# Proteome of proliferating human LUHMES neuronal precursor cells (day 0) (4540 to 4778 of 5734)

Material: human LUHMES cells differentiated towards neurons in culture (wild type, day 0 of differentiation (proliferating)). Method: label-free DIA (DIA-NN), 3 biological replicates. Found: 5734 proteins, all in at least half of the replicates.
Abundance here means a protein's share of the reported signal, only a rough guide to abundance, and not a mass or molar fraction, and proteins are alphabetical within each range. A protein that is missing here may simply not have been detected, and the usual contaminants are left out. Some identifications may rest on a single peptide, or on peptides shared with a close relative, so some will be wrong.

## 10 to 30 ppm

| gene | description |
| --- | --- |
| ABHD12 | Lysophosphatidylserine lipase ABHD12 |
| ABRAXAS2 | BRISC complex subunit Abraxas 2 |
| ACOT8 | Acyl-coenzyme A thioesterase 8 |
| ACTL8 | Actin-like protein 8 |
| ACTN3 | Alpha-actinin-3 |
| AGPAT4 | 1-acyl-sn-glycerol-3-phosphate acyltransferase delta |
| AMFR | E3 ubiquitin-protein ligase AMFR |
| ANTXR1 | Anthrax toxin receptor 1 |
| ANTXR2 | Anthrax toxin receptor 2 |
| APOOL | MICOS complex subunit MIC27 |
| ARHGAP28 | Rho GTPase-activating protein 28 |
| ARHGAP5 | Rho GTPase-activating protein 5 |
| ARHGEF1 | Rho guanine nucleotide exchange factor 1 |
| ARL6 | ADP-ribosylation factor-like protein 6 |
| ARRB1 | Beta-arrestin-1 |
| ASDURF | ASNSD1 upstream open reading frame protein |
| ATF7IP | Activating transcription factor 7-interacting protein 1 |
| ATG16L1 | Autophagy-related protein 16-1 |
| ATG2A | Autophagy-related protein 2 homolog A |
| ATG9A | Autophagy-related protein 9A |
| ATRN | Attractin |
| ATXN3 | Ataxin-3 |
| BABAM1 | BRISC and BRCA1-A complex member 1 |
| BICD2 | Protein bicaudal D homolog 2 |
| C2CD5 | C2 domain-containing protein 5 |
| CACTIN | Splicing factor Cactin |
| CAMKK2 | Calcium/calmodulin-dependent protein kinase kinase 2 |
| CDCA7 | Cell division cycle-associated protein 7 |
| CENPP | Centromere protein P |
| CEP192 | Centrosomal protein of 192 kDa |
| CEP78 | Centrosomal protein of 78 kDa |
| CHST14 | Carbohydrate sulfotransferase 14 |
| CIT | Citron Rho-interacting kinase |
| CLIP2 | CAP-Gly domain-containing linker protein 2 |
| CNNM3 | Metal transporter CNNM3 |
| COG6 | Conserved oligomeric Golgi complex subunit 6 |
| COG8 | Conserved oligomeric Golgi complex subunit 8 |
| COMMD5 | COMM domain-containing protein 5 |
| COQ6 | Ubiquinone biosynthesis monooxygenase COQ6, mitochondrial |
| COX16 | Cytochrome c oxidase assembly protein COX16 homolog, mitochondrial |
| CRTC1 | CREB-regulated transcription coactivator 1 |
| CTH | Cystathionine gamma-lyase |
| CWC25 | Pre-mRNA-splicing factor CWC25 homolog |
| CXorf38 | Uncharacterized protein CXorf38 |
| DCAF4 | DDB1- and CUL4-associated factor 4 |
| DDI1 | Protein DDI1 homolog 1 |
| DHRS7B | Dehydrogenase/reductase SDR family member 7B |
| DHX34 | Probable ATP-dependent RNA helicase DHX34 |
| DLL3 | Delta-like protein 3 |
| DNLZ | DNL-type zinc finger protein |
| DOP1B | Protein DOP1B |
| DPY19L1 | Protein C-mannosyl-transferase DPY19L1 |
| DROSHA | Ribonuclease 3 |
| EMSY | BRCA2-interacting transcriptional repressor EMSY |
| EMX2 | Homeobox protein EMX2 |
| EPM2AIP1 | EPM2A-interacting protein 1 |
| EPN2 | Epsin-2 |
| ERCC3 | General transcription and DNA repair factor IIH helicase/translocase subunit XPB |
| ERVK3-1 | Endogenous retrovirus group K3 member 1 |
| ESPL1 | Separin |
| ESRRA | Steroid hormone receptor ERR1 |
| ETFDH | Electron transfer flavoprotein-ubiquinone oxidoreductase, mitochondrial |
| FADD | FAS-associated death domain protein |
| FAM120C | Constitutive coactivator of PPAR-gamma-like protein 2 |
| FAM171A2 | Protein FAM171A2 |
| FLYWCH2 | FLYWCH family member 2 |
| FN3KRP | Ketosamine-3-kinase |
| FUT2 | Galactoside alpha-(1,2)-fucosyltransferase 2 |
| GABARAP | Gamma-aminobutyric acid receptor-associated protein |
| GHDC | GH3 domain-containing protein |
| GLT8D1 | Glycosyltransferase 8 domain-containing protein 1 |
| GPCPD1 | Glycerophosphocholine phosphodiesterase GPCPD1 |
| GTPBP3 | 5-taurinomethyluridine-[tRNA] synthase subunit GTPB3, mitochondrial |
| GTPBP6 | Putative GTP-binding protein 6 |
| HACD2 | Very-long-chain (3R)-3-hydroxyacyl-CoA dehydratase 2 |
| HELZ | Probable helicase with zinc finger domain |
| HSD17B11 | Estradiol 17-beta-dehydrogenase 11 |
| HSPA13 | Heat shock 70 kDa protein 13 |
| IMPA2 | Inositol monophosphatase 2 |
| INO80 | Chromatin-remodeling ATPase INO80 |
| INTS12 | Integrator complex subunit 12 |
| ITGA4 | Integrin alpha-4 |
| ITPK1 | Inositol-tetrakisphosphate 1-kinase |
| ITSN2 | Intersectin-2 |
| JADE1 | Protein Jade-1 |
| KANK1 | KN motif and ankyrin repeat domain-containing protein 1 |
| KDSR | 3-ketodihydrosphingosine reductase |
| KIDINS220 | Kinase D-interacting substrate of 220 kDa |
| KIF17 | Kinesin-like protein KIF17 |
| KLF16 | Krueppel-like factor 16 |
| KLHDC2 | Kelch domain-containing protein 2 |
| KMT2A | Histone-lysine N-methyltransferase 2A |
| KYAT1 | Kynurenine--oxoglutarate transaminase 1 |
| L3HYPDH | Trans-3-hydroxy-L-proline dehydratase |
| LDLR | Low-density lipoprotein receptor |
| LFNG | Beta-1,3-N-acetylglucosaminyltransferase lunatic fringe |
| LMBR1 | Limb region 1 protein homolog |
| LRP1B | Low-density lipoprotein receptor-related protein 1B |
| LRRC8A | Volume-regulated anion channel subunit LRRC8A |
| MAGI1 | Membrane-associated guanylate kinase, WW and PDZ domain-containing protein 1 |
| MAN1A1 | Mannosyl-oligosaccharide 1,2-alpha-mannosidase IA |
| MAN2B1 | Lysosomal alpha-mannosidase |
| MAP3K20 | Mitogen-activated protein kinase kinase kinase 20 |
| MAP3K4 | Mitogen-activated protein kinase kinase kinase 4 |
| MAPK9 | Mitogen-activated protein kinase 9 |
| MCOLN3 | Mucolipin-3 |
| ME1 | NADP-dependent malic enzyme |
| MEAK7 | MTOR-associated protein MEAK7 |
| MED30 | Mediator of RNA polymerase II transcription subunit 30 |
| MED6 | Mediator of RNA polymerase II transcription subunit 6 |
| MEIS1 | Homeobox protein Meis1 |
| METTL17 | Ribosome assembly protein METTL17, mitochondrial |
| METTL2B | tRNA N(3)-cytidine methyltransferase METTL2B |
| MIA2 | Melanoma inhibitory activity protein 2 |
| MLST8 | Target of rapamycin complex subunit LST8 |
| MMGT1 | ER membrane protein complex subunit 5 |
| MND1 | Meiotic nuclear division protein 1 homolog |
| MON1B | Vacuolar fusion protein MON1 homolog B |
| MPDZ | Multiple PDZ domain protein |
| MRM2 | rRNA methyltransferase 2, mitochondrial |
| MRPL30 | Large ribosomal subunit protein uL30m |
| MSL2 | E3 ubiquitin-protein ligase MSL2 |
| MT-ND5 | NADH-ubiquinone oxidoreductase chain 5 |
| MTMR14 | Phosphatidylinositol-3,5-bisphosphate 3-phosphatase MTMR14 |
| MTRF1L | Peptide chain release factor 1-like, mitochondrial |
| MZT1 | Mitotic-spindle organizing protein 1 |
| NEDD4 | E3 ubiquitin-protein ligase NEDD4 |
| NEMP1 | Nuclear envelope integral membrane protein 1 |
| NF1 | Neurofibromin |
| NF2 | Merlin |
| NFATC2IP | NFATC2-interacting protein |
| NKAP | NF-kappa-B-activating protein |
| NME3 | Nucleoside diphosphate kinase 3 |
| NME4 | Nucleoside diphosphate kinase, mitochondrial |
| NOMO2 | BOS complex subunit NOMO2 |
| NSMCE2 | E3 SUMO-protein ligase NSE2 |
| NSUN4 | 5-cytosine rRNA methyltransferase NSUN4 |
| NUDT16 | U8 snoRNA-decapping enzyme |
| NUS1 | Dehydrodolichyl diphosphate synthase complex subunit NUS1 |
| OSBPL2 | Oxysterol-binding protein-related protein 2 |
| OTUD4 | OTU domain-containing protein 4 |
| PANK2 | Pantothenate kinase 2, mitochondrial |
| PARP2 | Poly [ADP-ribose] polymerase 2 |
| PAXIP1 | PAX-interacting protein 1 |
| PBXIP1 | Pre-B-cell leukemia transcription factor-interacting protein 1 |
| PCF11 | Pre-mRNA cleavage complex 2 protein Pcf11 |
| PEX1 | Peroxisomal ATPase PEX1 |
| PHF3 | PHD finger protein 3 |
| PHRF1 | PHD and RING finger domain-containing protein 1 |
| PIGG | GPI ethanolamine phosphate transferase 2, catalytic subunit |
| PNISR | Arginine/serine-rich protein PNISR |
| POLB | DNA polymerase beta |
| PPFIA3 | Liprin-alpha-3 |
| PRKD3 | Serine/threonine-protein kinase D3 |
| PRUNE1 | Exopolyphosphatase PRUNE1 |
| PTPRA | Receptor-type tyrosine-protein phosphatase alpha |
| R3HDM1 | R3H domain-containing protein 1 |
| RABEP1 | Rab GTPase-binding effector protein 1 |
| RABGEF1 | Rab5 GDP/GTP exchange factor |
| RAD51C | DNA repair protein RAD51 homolog 3 |
| RASA3 | Ras GTPase-activating protein 3 |
| RB1CC1 | RB1-inducible coiled-coil protein 1 |
| RBM4B | RNA-binding protein 4B |
| RELCH | RAB11-binding protein RELCH |
| RINT1 | RAD50-interacting protein 1 |
| RNF123 | E3 ubiquitin-protein ligase RNF123 |
| RNF5 | E3 ubiquitin-protein ligase RNF5 |
| RPS6KA1 | Ribosomal protein S6 kinase alpha-1 |
| RRAGC | Ras-related GTP-binding protein C |
| RRN3 | RNA polymerase I-specific transcription initiation factor RRN3 |
| RXRB | Retinoic acid receptor RXR-beta |
| SAMD4B | Protein Smaug homolog 2 |
| SELENON | Selenoprotein N |
| SETD7 | Histone-lysine N-methyltransferase SETD7 |
| SFT2D3 | Vesicle transport protein SFT2C |
| SFXN2 | Sideroflexin-2 |
| SH3BGRL2 | SH3 domain-binding glutamic acid-rich-like protein 2 |
| SHOC2 | Leucine-rich repeat protein SHOC-2 |
| SIRT5 | NAD-dependent protein deacylase sirtuin-5, mitochondrial |
| SLBP | Histone RNA hairpin-binding protein |
| SLC25A17 | Peroxisomal membrane protein PMP34 |
| SLC25A29 | Mitochondrial basic amino acids transporter |
| SLC38A4 | Sodium-coupled neutral amino acid transporter 4 |
| SLC41A3 | Solute carrier family 41 member 3 |
| SLC7A6OS | Probable RNA polymerase II nuclear localization protein SLC7A6OS |
| SLU7 | Pre-mRNA-splicing factor SLU7 |
| SMG6 | Telomerase-binding protein EST1A |
| SOS1 | Son of sevenless homolog 1 |
| SPDL1 | Protein Spindly |
| SPINDOC | Spindlin interactor and repressor of chromatin-binding protein |
| SRGAP2 | SLIT-ROBO Rho GTPase-activating protein 2 |
| STK25 | Serine/threonine-protein kinase 25 |
| STX16 | Syntaxin-16 |
| STX6 | Syntaxin-6 |
| STXBP4 | Syntaxin-binding protein 4 |
| SYNRG | Synergin gamma |
| TAF3 | Transcription initiation factor TFIID subunit 3 |
| TAF6 | Transcription initiation factor TFIID subunit 6 |
| TAF6L | TAF6-like RNA polymerase II p300/CBP-associated factor-associated factor 65 kDa subunit 6L |
| TARBP1 | tRNA (guanosine(18)-2'-O)-methyltransferase TARBP1 |
| TBK1 | Serine/threonine-protein kinase TBK1 |
| TDRD3 | Tudor domain-containing protein 3 |
| TENM3 | Teneurin-3 |
| TGFBRAP1 | Transforming growth factor-beta receptor-associated protein 1 |
| TMEM106B | Transmembrane protein 106B |
| TMEM147 | BOS complex subunit TMEM147 |
| TMEM209 | Transmembrane protein 209 |
| TMEM30A | Cell cycle control protein 50A |
| TMEM65 | Transmembrane protein 65 |
| TMT1A | Thiol S-methyltransferase TMT1A |
| TOR1B | Torsin-1B |
| TRAFD1 | TRAF-type zinc finger domain-containing protein 1 |
| TRAPPC11 | Trafficking protein particle complex subunit 11 |
| TRAPPC12 | Trafficking protein particle complex subunit 12 |
| TRIM26 | Tripartite motif-containing protein 26 |
| TRPT1 | tRNA 2'-phosphotransferase 1 |
| TSPAN14 | Tetraspanin-14 |
| TSR3 | 18S rRNA aminocarboxypropyltransferase |
| TTYH3 | Protein tweety homolog 3 |
| UBAC2 | Ubiquitin-associated domain-containing protein 2 |
| UNC13B | Protein unc-13 homolog B |
| USF1 | Upstream stimulatory factor 1 |
| VPS41 | Vacuolar protein sorting-associated protein 41 homolog |
| VPS72 | Vacuolar protein sorting-associated protein 72 homolog |
| WASF1 | Actin-binding protein WASF1 |
| WASH3P/WASH2P | Putative WAS protein family homolog 3 |
| WBP4 | WW domain-binding protein 4 |
| WDR37 | WD repeat-containing protein 37 |
| WDR7 | WD repeat-containing protein 7 |
| XRCC3 | DNA repair protein XRCC3 |
| XRN1 | 5'-3' exoribonuclease 1 |
| XXYLT1 | Xyloside xylosyltransferase 1 |
| YEATS2 | YEATS domain-containing protein 2 |
| ZEB2 | Zinc finger E-box-binding homeobox 2 |
| ZMAT2 | Zinc finger matrin-type protein 2 |
| ZNF106 | Zinc finger protein 106 |
| ZNF629 | Zinc finger protein 629 |
| ZNF687 | Zinc finger protein 687 |
| ZNF787 | Zinc finger protein 787 |